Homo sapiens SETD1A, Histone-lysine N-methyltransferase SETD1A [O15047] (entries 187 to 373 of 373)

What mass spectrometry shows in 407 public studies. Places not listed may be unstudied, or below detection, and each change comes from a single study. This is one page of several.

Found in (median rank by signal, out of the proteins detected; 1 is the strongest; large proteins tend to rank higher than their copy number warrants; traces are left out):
- OCI-AML5 cells — #4100 of 5900 (1 study)
- EOL-1 cells — #4100 of 5900 (1 study)
- Ramos cells — #4400 of 6700 (2 studies, 4200 to 4500)
- KG-1 cells — #4200 of 6000 (1 study)
- 1BR3-hTERT cells — #4600 of 7400 (1 study)
- SW620 cells — #4400 of 6800 (3 studies, 4300 to 5500)
- endothelial colony forming cells — #4900 of 8300 (1 study)
- iPSC-derived cardiac cells — #4500 of 6800 (1 study)
- OV81.2 cells — #4600 of 7200 (1 study)
- MelJuSo cells — #4400 of 6700 (1 study)
- lentoid bodies — #5100 of 8700 (1 study)
- Calu-3 cells (Homo sapiens with Severe acute respiratory syndrome coronavirus 2) — #4700 of 7500 (2 studies, 4500 to 4900)
- SK-N-BE(2) cells — #4400 of 6600 (2 studies, 3600 to 5300)
- giant cell tumor of bone cells — #4600 of 7000 (1 study)
- trophectoderm-like cells — #5100 of 8600 (1 study)
- hESC-derived organoids — #4600 of 7200 (1 study)
- U1 cells (Homo sapiens with Human immunodeficiency virus 1) — #4400 of 6400 (1 study)
- THP-1 macrophages (Homo sapiens with Vaccinia virus) — #4700 of 7200 (1 study)
- U937 cells — #4400 of 6400 (3 studies, 1800 to 4900)
- LNCaP cells — #4500 of 6600 (3 studies, 3300 to 4800)
- WM239A cells — #4700 of 7100 (1 study)
- KM12SM cells — #4600 of 6700 (1 study)
- VCaP cells — #4700 of 7100 (1 study)
- EBC-1 cells — #4700 of 7100 (1 study)
- melanoma — #4800 of 7400 (2 studies, 4700 to 4900)
- K029A cells — #4600 of 6600 (1 study)
- KYSE-270 cells — #5100 of 8300 (1 study)
- MFM223 and MDA-MB-231 cells — #4700 of 6900 (1 study)
- osteosarcoma cells — #4800 of 7100 (1 study)
- HMy2.C1R cells — #5100 of 7700 (1 study)
- HT-29 cells — #5200 of 8300 (4 studies, 3700 to 6100)
- MAST109 cells — #5400 of 8700 (1 study)
- cultured cancer cells — #5300 of 8300 (1 study)
- DLD-1 cells — #5500 of 8900 (3 studies, 1600 to 5600)
- SW1463 cells — #5500 of 8600 (1 study)
- TT cells — #5300 of 8100 (1 study)
- PANC-1 cells — #5300 of 7800 (3 studies, 4200 to 5400)
- HUVEC — #5700 of 8900 (2 studies, 5200 to 6100)
- hTERT RPE-1 cells — #5300 of 7800 (2 studies, 4800 to 5900)
- lung endothelial cells — #5600 of 8500 (1 study)
- glioblastoma cells — #5700 of 8700 (2 studies, 4300 to 7000)
- brain endothelial cells — #5600 of 8500 (1 study)
- SW480 cells — #5400 of 7900 (5 studies, 3300 to 6200)
- kidney endothelial cells — #5700 of 8500 (1 study)
- aortic endothelial cells — #5700 of 8600 (1 study)
- NCI-H2030 cells — #5500 of 7900 (1 study)
- lung — #6100 of 9800 (2 studies, 5400 to 6800)
- Mast97 cells — #5800 of 8700 (1 study)
- SU.86.86 cells — #5500 of 7900 (1 study)
- MCF10A cells — #5700 of 8400 (2 studies, 5100 to 6200)
- KCNR cells — #5800 of 8700 (1 study)
- liver endothelial cells — #5800 of 8400 (1 study)

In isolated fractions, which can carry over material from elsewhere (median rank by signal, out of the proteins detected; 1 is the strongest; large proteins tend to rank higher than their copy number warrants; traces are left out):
- HEK293 cells, nucleoplasm — #220 of 4000 (1 study)
- Huh7 cells, nucleus — #550 of 4200 (1 study)
- HEK293F cells, nucleus — #1300 of 5100 (1 study)

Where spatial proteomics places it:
- nucleus — NCI-H1568 cells, NCI-H2009 cells, NCI-H727 cells, Flp-In 293 cells, U2OS cells, HEK293 cells, iNeurons
- chromatin — U2OS cells
- nucleosol — HCC827 cells, MCF7 cells, NCI-H322 cells

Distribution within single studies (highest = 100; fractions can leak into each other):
- bone cancer cell lines 100, biliary tract cancer cell lines 88, urinary tract cancer cells 82, esophagus cancer cell lines 81, down to thyroid cancer cells 51
- induced pluripotent stem cells 100, RKO cells 63, HT-29 cells 45
- HEK293T cells 100, HCT116 cells 67, RPE1 cells 52, U2OS cells 43

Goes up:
- hepatic progenitor cells (day 9 of differentiation) derived from human embryonic stem cells; HNF4A DNA-binding domain deletion vs wild type, at day 9: 1.6× (n=4)
- immature hepatocytes (day 16 of differentiation) derived from human embryonic stem cells; HNF4A DNA-binding domain deletion vs wild type, at day 16: quantified only in Day 16 DBD mutant (n=4)
- day-12 induced neurons derived from human H9 embryonic stem cells; ATG12 knockout vs wild type: 1.3× (n=3)
- human induced pluripotent stem cells 201B7 vs human dermal fibroblasts HDF1388 in culture; iPSC 201B7 vs parental dermal fibroblasts: 2.7× (n=3)
- human iPSC-derived (KOLF2.1J) neurons differentiated for 21 days; HSV-1 (MOI 1, 5 days) vs mock infection: 1.7× (n=3)
- human PANC-1 pancreatic cancer cells; PRLX-93936 (500 nM, 10 h) vs DMSO: 1.6× (n=3)
- human PaTu-8902 pancreatic cancer cells; 5 uM brequinar (7 days) vs DMSO: 1.4× (n=3)
- human PaTu-8988T pancreatic cancer cells; 5 uM brequinar (24 h) vs DMSO: 1.4× (n=3)
- human SH-SY5Y neuroblastoma cells; differentiated vs undifferentiated, wild type: 1.9× (n=3)
- tissue-engineered human veins; reconditioning with whole blood vs decellularized: 1.6× (n=15)
- human WaGa Merkel cell carcinoma cells; TA shRNA knockdown vs wild type (10 days): 1.5× (n=3)

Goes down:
- primary B cells isolated from human peripheral blood and cultured; EBV infection (4 days) vs uninfected: 1.6× (n=3)
- primary B cells isolated from human peripheral blood and cultured; EBV infection (7 days) vs uninfected: 1.8× (n=3)
- primary B cells isolated from human peripheral blood and cultured; EBV infection (14 days) vs uninfected: 1.9× (n=3)
- primary B cells isolated from human peripheral blood and cultured; EBV infection (28 days) vs uninfected: 2× (n=3)
- differentiated epithelial cells of human colon organoids grown in vitro vs stem cells of human colon organoids grown in vitro; differentiated cells vs stem cells: 1.6× (n=3)
- 10-week cortical organoids differentiated from human induced pluripotent stem cells vs human induced pluripotent stem cells (UCLiOO017-A-1 line); cortical organoids (IDMA medium) vs undifferentiated iPSCs: 3× (n=3)
- 10-week cortical organoids differentiated from human induced pluripotent stem cells vs human induced pluripotent stem cells (UCLiOO017-A-1 line); cortical organoids (BrainPhys medium) vs undifferentiated iPSCs: 3.9× (n=3)
- induced hepatocytes differentiated from human iPSCs in culture vs human induced pluripotent stem cells; induced hepatocytes vs iPSCs, both control: 2.2× (n=5)
- human H9 embryonic stem cell-derived induced neurons at day 20 of differentiation; ATG12 knockout vs wild type: 1.3× (n=4)
- human iPSC-derived cardiomyocytes; day 60 vs day 5 of maturation, cTnC D65A mutant: 7× (n=3)
- human iPSC-derived endothelial cells vs human induced pluripotent stem cells; iPSC-derived endothelial cells (day 21) vs undifferentiated iPSCs: 2.7× (n=3)
- human induced pluripotent stem cells differentiated into keratinocytes in culture; day 17 of differentiation vs day 0: 1.7× (n=5)
- human KOLF2.1J iPSCs differentiated into neurons in culture; day 21 of neuronal differentiation vs undifferentiated iPSCs: 1.6× (n=5)
- human KOLF2.1J iPSCs differentiated into neurons in culture; day 28 of neuronal differentiation vs undifferentiated iPSCs: 2.2× (n=5)
- human NGN3-inducible iPSC-derived neurons (NGN3m line) differentiated in culture; day 5 vs day 0 of doxycycline-induced NGN3 differentiation: quantified only in Day 0 (n=3)
- human NGN3-inducible iPSC-derived neurons (NGN3m line) differentiated in culture; day 5 vs day 3 of doxycycline-induced NGN3 differentiation: quantified only in Day 3 (n=3)
- human Ff-I01 iPSCs differentiated into hepatocyte-like cells in 2D culture; day 21 of differentiation vs day 0 iPSCs: 1.5× (n=3)
- NP-40-soluble proteins of human K562 cells; heat shock (0 h recovery) vs mock shock: 2× (n=3)
- NP-40-soluble proteins of human K562 cells; heat shock (1 h recovery) vs mock shock: 1.7× (n=3)
- NP-40-soluble proteins of human K562 cells; heat shock (2 h recovery) vs mock shock: 1.8× (n=3)
- human MDA-MB-231 breast cancer cells; palbociclib (7 days) vs DMSO, in serum-containing medium: 1.3× (n=2)
- human MDA-MB-231 breast cancer cells; palbociclib (7 days) vs DMSO, serum-free medium for the last 24 h: 1.3× (n=3)
- human MDA-MB-231 triple-negative breast cancer cells; radioresistant vs parental (radiosensitive): 5.2× (n=3)
- human MHH-ES-1 Ewing sarcoma cells with doxycycline-inducible EWSR1-FLI1 shRNA; doxycycline-induced EWSR1-FLI1 knockdown vs untreated: 1.7× (n=3)
- in vitro differentiated human SGBS adipocytes; 10 µM TBBPA vs DMSO (8 days): 1.6× (n=4)
- chromatin fraction of human U2OS cells; H2O2 (60 min) vs untreated: 1.5× (n=4)
- human WERI-RB1 retinoblastoma cells; etoposide-resistant WERI-ETOR vs parental WERI-RB1: 1.7× (n=5)
- human WI-38 fibroblast cells; aging vs control: 2×

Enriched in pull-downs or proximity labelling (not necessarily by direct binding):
- streptavidin pull-downs of biotinylated proteins from human A549 cells expressing BRD9-TurboID vs streptavidin pull-downs of biotinylated proteins from human A549 cells expressing mCherry-TurboID; BRD9-TurboID vs mCherry-TurboID control: 9.4× (n=3)
- engineered vascular tissues (fibrin-based 3D hydrogels) from primary human aortic smooth muscle cells, deglycosylated; guanidine-extracted ECM-enriched fraction vs tissue lysis buffer soluble fraction: 7.2× (n=7)
- BioID streptavidin pull-downs of BirA*-GR from human Flp-In T-REx 293 cells vs streptavidin pull-downs of BirA* control from human Flp-In T-REx 293 cells; BirA*-GR pull-down vs BirA* alone, both with dexamethasone: 5.4× (n=2)
- streptavidin pull-downs of BioID-labelled proteins from human Flp-In T-REx 293 cells; PIH1D1 BioID vs EGFP BioID, with FBS: 2.7× (n=3)
- streptavidin pull-downs of BioID-labelled proteins from human Flp-In T-REx 293 cells; PIH1D1 BioID vs EGFP BioID, starvation: 3× (n=3)
- streptavidin pull-downs of BioID-labelled proteins from human Flp-In T-REx 293 cells; UXT BioID vs EGFP BioID, with FBS: 2.2× (n=3)
- streptavidin BioID pull-downs from human HEK293 T-REx Flp-In cells; BirA*-CAPAM pull-down vs BirA* alone: 42× (n=3)
- streptavidin BioID pull-downs from human HEK293 T-REx Flp-In cells; BirA*-CAPAM pull-down vs NLS-BirA*: 10× (n=3)
- biotinylated DNA pull-downs from nuclear extracts of human glioblastoma stem cells; IQGAP3 promoter region 2 DNA pull-down vs control pull-down: 7.4× (n=2)
- streptavidin pull-downs of biotinylated proteins from human HAP1 cells; TurboID-PARP7 pull-down vs parental cells without TurboID: quantified only in TurboID-PARP7 (n=3)
- co-immunoprecipitations from human HEK293 cells; PLPBP co-immunoprecipitation vs control IgG: quantified only in PLPBP IP (n=4)
- streptavidin pull-downs of biotinylated proteins from human HEK293 cells expressing BioID2 fusions; nsp1-BioID2 pull-down vs BioID2-HA control pull-down: 4.1× (n=2)
- streptavidin pull-downs from human HEK293 cells; BirA*Flag-tLT330 pull-down vs BirA*Flag alone: 4.4× (n=3)
- GlcNAz click-chemistry pull-downs from human HEK293T cells; GlcNAz labeling vs no GlcNAz: 6.7× (n=3)
- endogenous immunoprecipitations from human HEK293T cells; ASH2L IP vs IgG control IP: quantified only in ASH2L IP (n=3)
- endogenous immunoprecipitations from human HEK293T cells; RBBP5 IP vs IgG control IP: quantified only in RBBP5 IP (n=3)
- endogenous immunoprecipitations from human HEK293T cells; SETD1A IP vs IgG control IP: quantified only in SETD1A IP (n=3)
- streptavidin pull-downs from human HEK293T cells transiently expressing BirA* fusion proteins; BirA*-CoREST1 pull-down vs BirA*-NLS: 2.3× (n=3)
- Strep-Tactin pull-downs from human HEK293T cell lysate; H1.2 pull-down vs empty beads: quantified only in H1.2 (n=3)
- Strep-tag pull-downs from human HEK293T cell lysate with recombinant H1.2 bait vs Strep-tag pull-downs from human HEK293T cell lysate with no bait protein; H1.2 pull-down vs beads only: quantified only in H1.2 wild-type (n=3)
- human 293T cells; organic solvent extraction of cross-linked nucleic acid-protein complexes vs total cell lysate: 4.7× (n=3)
- streptavidin pull-downs of biotinylated proteins from live human HEK293T cells expressing APEX2 constructs; APEX2-lamin A fusion vs free APEX2: 3.1× (n=4)
- native mononucleosome chromatin immunoprecipitates from human HEK293T cells; VPS72 antibody IP vs GFP antibody IP: quantified only in VPS72 IP (n=2)
- RNA-binding protein pull-downs from human Jurkat T cells co-incubated with EVs from RBE cells; EV RNA-tagged pull-down vs control, 3 h co-incubation: 12× (n=3)
- RNA-binding protein pull-downs from human Jurkat T cells co-incubated with EVs from RBE cells; EV RNA-tagged pull-down vs control, 5 h co-incubation: quantified only in EV RNA 5 h (n=3)
- anti-Flag BAR pull-downs from human MCF7-Tet-Off cells with inducible ERα-Flag; ERα-Flag BAR without doxycycline vs with doxycycline (ERα-Flag silenced): 3× (n=3)
- anti-V5 pull-downs from human OVCAR5 ovarian cancer cells; V5-CT45 pull-down vs V5 alone: quantified only in OVCAR5 V5-CT45 (n=3)
- streptavidin pull-downs of biotinylated proteins from human RPE1 cells stably expressing mCherry-p62; miniTurbo-mCherry-p62 proximity labelling vs mCherry-p62 without miniTurbo: 4.4× (n=4)

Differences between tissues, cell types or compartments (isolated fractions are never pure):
- Homo sapiens CD4+ T cells; nucleus vs cytosol, resting cells: 4.4× higher (n=3)
- Homo sapiens; foreskin fibroblasts vs H9 embryonic stem cells: 1.4× lower (n=3)
- Homo sapiens foreskin fibroblasts; nuclear vs cytoplasmic fraction, mock-infected: quantified only in Nucleus mock (n=3)
- Homo sapiens HEK293F cells; nuclear fraction vs cytoplasmic fraction: 17× higher (n=4)
- human HEK293T cells expressing cleavable epitope-tagged REEP5; microsomes vs cell lysate: 1.6× lower (n=3)
- Homo sapiens; HT-29 cells vs iPSCs: 2.2× lower (n=3)
- Homo sapiens; HUVECs vs iPSCs: 2.5× lower (n=3)
- human neural stem cells; nucleus vs whole cell input: 1.6× higher (n=4)
- human neural stem cells; nucleus vs cytosol: 1.8× higher (n=4)
- Homo sapiens; RKO cells vs iPSCs: 1.6× lower (n=3)

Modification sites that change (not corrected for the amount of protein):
- S1078 phosphorylation (O15047): human DLD-1 cells; 10% serum (10 min) vs untreated: 2.8× higher (n=4)
- S1103 phosphorylation (O15047): human cardiac myocytes (HCM) in culture; 10% serum (10 min) vs untreated: 5.1× lower (n=4)
- S1103 phosphorylation (O15047): human DLD-1 cells; 10% serum (10 min) vs untreated: 1.6× lower (n=4)
- S1103 phosphorylation (O15047): human RPE1 epithelial cells; DYRK1B-SFB overexpression (doxycycline, 36 h) vs DYRK1B control line: 1.7× lower (n=2)
- S1153 phosphorylation (O15047): human cardiac myocytes (HCM) in culture; 10% serum (10 min) vs untreated: 1.7× higher (n=4)
- S1153 phosphorylation (O15047): human ML-1 cells; 10% serum (10 min) vs untreated: 1.9× higher (n=4)
- S1169 phosphorylation (O15047): human A549 cells; HBSS starvation (1 h) vs fed DMEM: 4.1× lower (n=6)
- S1169 phosphorylation (O15047): human BT-474 cells; 10% serum (10 min) vs untreated: 15× higher (n=4)
- S1169 phosphorylation (O15047): human cardiac myocytes (HCM) in culture; 10% serum (10 min) vs untreated: 280× higher (n=4)
- S1169 phosphorylation (O15047): human DLD-1 cells; 10% serum (10 min) vs untreated: 350× higher (n=4)
- S1169 phosphorylation (O15047): human HaCaT cells; 10% serum (10 min) vs untreated: 16× higher (n=4)
- S1169 phosphorylation (O15047): human MIA PaCa-2 cells; 10% serum (10 min) vs untreated: 7.9× higher (n=4)
- S1169 phosphorylation (O15047): human ML-1 cells; 10% serum (10 min) vs untreated: 21× higher (n=4)
- S1169 phosphorylation (O15047): human PANC-1 pancreatic carcinoma cells; vvDD-IL2 vaccinia virus infection vs mock: 1.5× higher (n=4)
- S1517 phosphorylation (O15047): human DLD-1 cells; 10% serum (10 min) vs untreated: 74× higher (n=4)
- S1545 phosphorylation (O15047): human skin-derived mast cells cultured from skin; SCF (8 min) vs untreated: quantified only in SCF 8 min (n=3)
- S464 phosphorylation (O15047): human MIA PaCa-2 pancreatic cancer cells; MRTX1257 (24 h) vs DMSO: 1.8× higher (n=4)
- S508 and/or T510 phosphorylation (O15047): human OVCAR5 ovarian cancer cells; cisplatin for 24 h vs untreated, V5 control cells: 1.8× higher (n=4)
- S565 phosphorylation (O15047): human DLD-1 cells; 10% serum (10 min) vs untreated: 140× lower (n=4)
- T1088 phosphorylation (O15047): human cardiac myocytes (HCM) in culture; 10% serum (10 min) vs untreated: 87× higher (n=4)
- T1088 phosphorylation (O15047): human ML-1 cells; 10% serum (10 min) vs untreated: 7.1× higher (n=4)
- T1106 phosphorylation (O15047): human BT-474 cells; 10% serum (10 min) vs untreated: 6.6× higher (n=4)
- T1106 phosphorylation (O15047): human DLD-1 cells; 10% serum (10 min) vs untreated: 18× higher (n=4)
- T1167 phosphorylation (O15047): human BL-2 Burkitt lymphoma cells; 30 min anti-IgM stimulation vs unstimulated, both with DMSO solvent: 1.4× lower (n=2)
- T1167 phosphorylation (O15047): human BT-474 cells; 10% serum (10 min) vs untreated: 72× higher (n=4)
- T1167 phosphorylation (O15047): human cardiac myocytes (HCM) in culture; 10% serum (10 min) vs untreated: 140× higher (n=4)
- T1167 phosphorylation (O15047): human DLD-1 cells; 10% serum (10 min) vs untreated: 350× higher (n=4)
- T1167 phosphorylation (O15047): human HaCaT cells; 10% serum (10 min) vs untreated: 41× higher (n=4)
- T1167 phosphorylation (O15047): human MIA PaCa-2 cells; 10% serum (10 min) vs untreated: 8.6× higher (n=4)
- T1167 phosphorylation (O15047): human ML-1 cells; 10% serum (10 min) vs untreated: 19× higher (n=4)
- T1167 phosphorylation (O15047): human PANC-1 pancreatic carcinoma cells; vvDD-IL2 vaccinia virus infection vs mock: 1.3× higher (n=4)
- T1167 phosphorylation (O15047): human SU-DHL-4 cells; additional 10% serum (10 min) vs untreated: 19× higher (n=4)
- T1167 and/or S1169 phosphorylation (O15047): human iPSC-derived alveolar epithelial type 2 cells carrying doxycycline-inducible KRAS G12D; doxycycline-induced KRAS G12D vs vehicle: 1.8× higher (n=4)
- T1185 phosphorylation (O15047): human BT-474 cells; 10% serum (10 min) vs untreated: 1.8× lower (n=4)
- T1185 phosphorylation (O15047): human DLD-1 cells; 10% serum (10 min) vs untreated: 1.9× lower (n=4)
- T1185 phosphorylation (O15047): human MIA PaCa-2 cells; 10% serum (10 min) vs untreated: 2× lower (n=4)
- T1185 phosphorylation (O15047): human ML-1 cells; 10% serum (10 min) vs untreated: 1.6× lower (n=4)
- T1185 phosphorylation (O15047): human PANC-1 pancreatic carcinoma cells; vvDD-IL2 vaccinia virus infection vs mock: 1.4× lower (n=4)
- T388 phosphorylation (O15047): human BT-474 cells; 10% serum (10 min) vs untreated: 200× higher (n=4)
- T388 phosphorylation (O15047): human cardiac myocytes (HCM) in culture; 10% serum (10 min) vs untreated: 42× higher (n=4)
- T388 phosphorylation (O15047): human DLD-1 cells; 10% serum (10 min) vs untreated: 50× higher (n=4)
- T388 phosphorylation (O15047): human HaCaT cells; 10% serum (10 min) vs untreated: 86× higher (n=4)
- T388 phosphorylation (O15047): human ML-1 cells; 10% serum (10 min) vs untreated: 9.8× higher (n=4)
- T510 phosphorylation (O15047): human MCF-7 breast cancer cells; FGF4 (1 h) vs untreated: 2.6× higher (n=3)
- T540 phosphorylation (O15047): human SW-480 colorectal adenocarcinoma cells; LB-100 (4 µM, 12 h) vs untreated: 1.6× lower (n=4)
- T562 phosphorylation (O15047): human SW-480 colorectal adenocarcinoma cells; LB-100 (4 µM, 12 h) vs untreated: 1.7× lower (n=4)
- T916 phosphorylation (O15047): human pancreatic ductal adenocarcinoma cells; copanlisib (24 h) vs vehicle control (24 h): 1.9× higher (n=3)
- T916 phosphorylation (O15047): human pancreatic ductal adenocarcinoma cells; copanlisib plus subasumstat (24 h) vs vehicle control (24 h): 1.7× higher (n=3)
- Y273 phosphorylation (O15047): human ML-1 cells; 10% serum (10 min) vs untreated: 5.4× lower (n=4)